Title: Monocarboxylate transporter 8 (Slc16a2) in Mus musculus

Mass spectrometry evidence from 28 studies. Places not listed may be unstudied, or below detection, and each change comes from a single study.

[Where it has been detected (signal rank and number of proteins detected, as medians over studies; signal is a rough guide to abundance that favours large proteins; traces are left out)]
* liver [no. 2600 of 5400 (15 studies, middle half 2300 to 3700)]
* kidney [no. 3300 of 6800 (5 studies, 3000 to 6200)]
* cortex [no. 3300 of 6700 (1 study)]
* cortical neurons [no. 3500 of 6000 (1 study)]
* primary neurons [no. 4300 of 9200 (1 study)]
* hepatocytes [no. 4600 of 7100 (2 studies, 4500 to 4600)]

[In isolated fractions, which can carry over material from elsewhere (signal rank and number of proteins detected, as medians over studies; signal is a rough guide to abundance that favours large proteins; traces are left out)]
* brain microvessels, microvascular fragments [no. 2600 of 9100 (1 study)]

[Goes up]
* cytoplasmic fraction of livers from 3-month-old C57BL/6 mice; p62 S351A knock-in vs p62 wild type, both with hepatocyte Atg7 knockout: 3x
* cytoplasmic fraction of livers from 3-month-old C57BL/6 mice; p62 T352A knock-in vs p62 wild type, both with hepatocyte Atg7 knockout: 5.4x

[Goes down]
* kidney of adult male C57Bl6 mice; 30% caloric restriction vs ad libitum feeding, both with vehicle: quantified only in ad libitum (n=5)
* cytoplasmic fraction of livers from 3-month-old C57BL/6 mice; hepatocyte-specific Atg7 knockout vs control: 5x
* cytoplasmic fraction of livers from 3-month-old C57BL/6 mice; hepatocyte Atg7 knockout with p62 S351A vs control: 1.9x

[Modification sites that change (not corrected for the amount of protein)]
* S518 phosphorylation (O70324): hippocampus of adult male C57BL/6N mice; pilocarpine-induced status epilepticus vs mock treatment, both 4 h after, diazepam given to both: 2.5x higher (n=4)
* S538 phosphorylation (O70324): hippocampus of adult male C57BL/6N mice; pilocarpine-induced status epilepticus vs mock treatment, both 4 h after, diazepam given to both: 1.9x higher (n=4)
* T540 phosphorylation (O70324): liver of mice; long-acting glucagon analogue vs vehicle, chow diet: 2.9x lower (n=4)